Cardiolipin molecular species in uninfected human A549 lung adenocarcinoma cells

Cardiolipin is a four-chain phospholipid found almost only in the inner mitochondrial membrane, where it supports respiratory complexes and cristae shape. Mieap is a p53-inducible protein involved in mitochondrial quality control, and this study asked whether it affects cardiolipin metabolism. These A549 cells were not infected and serve as the baseline for cells made to express Mieap from an adenovirus. Acidic phospholipids were enriched on a DEAE-cellulose column after lipid extraction, and cardiolipin species were measured by liquid chromatography tandem mass spectrometry in negative ion mode.

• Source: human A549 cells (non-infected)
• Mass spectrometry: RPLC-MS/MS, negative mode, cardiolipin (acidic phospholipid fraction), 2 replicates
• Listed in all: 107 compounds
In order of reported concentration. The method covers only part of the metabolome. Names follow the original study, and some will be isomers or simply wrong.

| rank | metabolite |
| --- | --- |
| 1 | CL 18:1_16:1_16:1_18:1 |
| 2 | CL 18:1_16:1_18:1_18:1 |
| 3 | CL 18:2_18:1_16:1_18:1 |
| 4 | CL 18:2_14:0_16:1_18:1 |
| 5 | CL 18:2_16:1_16:1_18:1 |
| 6 | CL 18:2_18:1_18:1_18:1 |
| 7 | CL 18:1_18:1_18:1_18:1 |
| 8 | CL 18:1_16:0_16:1_18:1 |
| 9 | CL 18:2_18:1_18:1_18:2 |
| 10 | CL 18:2_16:1_18:1_18:2 |
| 11 | CL 18:1_16:0_18:1_18:1 |
| 12 | CL 14:0_18:1_16:1_18:1 |
| 13 | CL 18:1_16:0_16:0_18:1 |
| 14 | CL 18:1_16:0_18:0_16:1 |
| 15 | CL 18:2_16:1_16:1_16:1 |
| 16 | CL 14:0_16:1_18:1_16:1 |
| 17 | CL 18:2_16:1_16:1_18:2 |
| 18 | CL 16:1_16:1_16:1_16:1 |
| 19 | CL 18:1_18:1_20:3_18:1 |
| 20 | CL 18:2_16:1_16:1_20:3 |
| 21 | CL 14:0_18:1_16:0_18:1 |
| 22 | CL 18:1_16:0_18:0_18:1 |
| 23 | CL 18:2_18:1_16:1_20:3 |
| 24 | CL 17:1_18:1_18:2_18:1 |
| 25 | CL 18:1_20:3_18:1_18:2 |
| 26 | CL 18:2_18:1_16:1_20:4 |
| 27 | CL 16:0_16:1_14:0_18:1 |
| 28 | CL 17:1_18:1_20:0_16:1 |
| 29 | CL 18:2_16:1_16:1_20:4 |
| 30 | CL 16:0_16:0_16:0_18:1 |
| 31 | CL 18:3_18:2_16:1_16:1 |
| 32 | CL 20:2_16:1_18:1_18:2 |
| 33 | CL 20:5_18:2_16:1_18:1 |
| 34 | CL 20:2_18:1_18:1_18:1 |
| 35 | CL 17:1_18:1_18:1_18:1 |
| 36 | CL 17:1_16:1_18:2_16:1 |
| 37 | CL 16:1_16:1_16:1_14:0 |
| 38 | CL 18:1_20:3_18:2_18:0 |
| 39 | CL 18:2_18:1_16:1_22:6 |
| 40 | CL 18:2_18:1_16:1_22:5 |
| 41 | CL 14:0_16:1_18:1_14:0 |
| 42 | CL 18:3_18:2_16:1_18:2 |
| 43 | CL 20:2_18:1_18:2_18:0 |
| 44 | CL 18:2_18:1_20:3_20:3 |
| 45 | CL 18:2_18:1_16:0_20:3 |
| 46 | CL 17:1_18:2_16:1_20:3 |
| 47 | CL 18:1_16:1_16:1_22:6 |
| 48 | CL 17:0_18:1_18:1_16:0 |
| 49 | CL 18:3_18:2_16:1_18:1 |
| 50 | CL 14:0_16:1_14:0_18:2 |
| 51 | CL 18:2_14:1_16:1_18:2 |
| 52 | CL 14:0_16:0_16:0_18:1 |
| 53 | CL 18:2_18:1_18:2_18:0 |
| 54 | CL 19:1_18:1_18:0_18:2 |
| 55 | CL 17:1_18:1_20:3_18:2 |
| 56 | CL 20:2_18:1_20:3_18:1 |
| 57 | CL 18:2_18:1_20:3_18:2 |
| 58 | CL 18:2_14:1_16:1_16:1 |
| 59 | CL 18:3_16:1_16:1_16:1 |
| 60 | CL 20:5_16:1_18:2_16:1 |
| 61 | CL 20:2_18:2_18:1_20:3 |
| 62 | CL 18:1_18:1_20:1_18:1 |
| 63 | CL 20:5_16:1_16:1_16:1 |
| 64 | CL 17:1_16:1_16:1_20:4 |
| 65 | CL 18:1_20:3_18:1_20:3 |
| 66 | CL 19:0_18:1_16:1_18:0 |
| 67 | CL 18:2_14:1_16:1_20:4 |
| 68 | CL 18:2_18:1_18:2_20:4 |
| 69 | CL 17:1_16:1_18:2_20:4 |
| 70 | CL 18:2_18:1_18:2_22:6 |
| 71 | CL 18:3_16:1_18:2_14:1 |
| 72 | CL 19:1_18:1_18:1_18:1 |
| 73 | CL 18:2_18:1_22:6_18:1 |
| 74 | CL 14:2_18:2_16:1_18:2 |
| 75 | CL 18:2_20:3_18:1_20:4 |
| 76 | CL 17:1_18:1_18:2_20:4 |
| 77 | CL 17:1_18:1_16:1_22:6 |
| 78 | CL 18:2_16:1_16:1_22:6 |
| 79 | CL 18:2_18:2_16:1_22:6 |
| 80 | CL 20:5_18:2_16:1_18:2 |
| 81 | CL 17:1_18:1_18:1_22:6 |
| 82 | CL 16:1_14:1_16:1_16:1 |
| 83 | CL 18:4_22:6_16:1_18:1 |
| 84 | CL 18:1_16:1_20:4_22:6 |
| 85 | CL 18:4_22:6_16:1_16:1 |
| 86 | CL 20:4_16:1_15:1_18:2 |
| 87 | CL 18:4_14:0_16:1_16:1 |
| 88 | CL 18:4_22:6_16:1_18:2 |
| 89 | CL 20:5_18:2_20:4_16:1 |
| 90 | CL 18:4_22:6_18:1_18:2 |
| 91 | CL 18:4_18:1_16:1_18:2 |
| 92 | CL 18:2_20:3_18:1_20:1 |
| 93 | CL 18:1_16:1_22:5_22:5 |
| 94 | CL 18:4_18:2_16:1_20:4 |
| 95 | CL 20:5_22:6_18:1_18:1 |
| 96 | CL 17:1_16:1_16:1_22:6 |
| 97 | CL 20:5_18:2_22:6_16:1 |
| 98 | CL 22:6_20:4_16:0_18:1 |
| 99 | CL 20:5_14:0_16:1_18:2 |
| 100 | CL 20:5_16:1_18:2_15:0 |
| 101 | CL 18:2_22:6_16:1_20:3 |
| 102 | CL 20:5_16:1_14:1_18:2 |
| 103 | CL 18:3_16:1_22:6_14:0 |
| 104 | CL 16:0_16:0_18:0_16:0 |
| 105 | CL 17:1_18:1_20:3_20:3 |
| 106 | CL 22:6_15:1_16:1_18:1 |
| 107 | CL 17:1_20:4_18:1_20:3 |

The most abundant species carry mainly monounsaturated 16:1 and 18:1 chains, with some 18:2, which is typical of cultured cells. Tetralinoleoyl cardiolipin, the dominant form in heart, is not among the listed species. Species with long polyunsaturated chains such as 22:6 sit at the low end of the list.